== Poly [ADP-ribose] polymerase tankyrase (tank-1) in Caenorhabditis elegans [Q9TXQ1] ==

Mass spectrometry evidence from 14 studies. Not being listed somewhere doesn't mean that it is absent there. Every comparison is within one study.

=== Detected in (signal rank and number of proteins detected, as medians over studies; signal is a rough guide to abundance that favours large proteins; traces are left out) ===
young adult; #1100 of 5200 (2 studies, 840 to 1400)
dauer larva; #1300 of 3100 (1 study)
L4 larva; #1900 of 6000 (1 study)
whole animal; #1800 of 5000 (3 studies, 1400 to 2900)
larva; #1500 of 3300 (1 study)
whole organism; #2400 of 4500 (2 studies, 2100 to 2800)
whole body; #3200 of 5300 (2 studies, 2700 to 3600)

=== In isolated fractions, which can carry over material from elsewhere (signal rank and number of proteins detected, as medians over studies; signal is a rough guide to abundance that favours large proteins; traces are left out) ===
whole-animal lysate, insoluble fraction; #500 of 2700 (1 study)
whole animal, insoluble fraction; #720 of 3900 (1 study)

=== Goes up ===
whole L1 larvae of Caenorhabditis elegans lin-52(n771) mutants | UV-B (60 mJ/cm2, 6 h) vs mock treatment | 1.8-fold (n=5)
insoluble protein aggregates from Caenorhabditis elegans | day 6 vs day 0, wild type | 3.3-fold (n=3)
insoluble fraction of lysate from non-synchronized hsp-17 deletion Caenorhabditis elegans heated at 37 °C | added Hsp16.2 vs no added chaperone | 1.6-fold (n=4)

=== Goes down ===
soluble fraction of lysate from non-synchronized hsp-17 deletion Caenorhabditis elegans heated at 37 °C | added Hsp17 vs no added chaperone | 2.1-fold (n=4)
soluble fraction of lysate from non-synchronized hsp-17 deletion Caenorhabditis elegans heated at 37 °C | added Sip1 vs no added chaperone | 2.9-fold (n=4)

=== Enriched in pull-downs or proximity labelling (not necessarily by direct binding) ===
immunoprecipitates from wild-type Caenorhabditis elegans at day 5 of adulthood | anti-Lys48-linked polyubiquitin IP vs anti-FLAG control IP | 4.1-fold (n=3)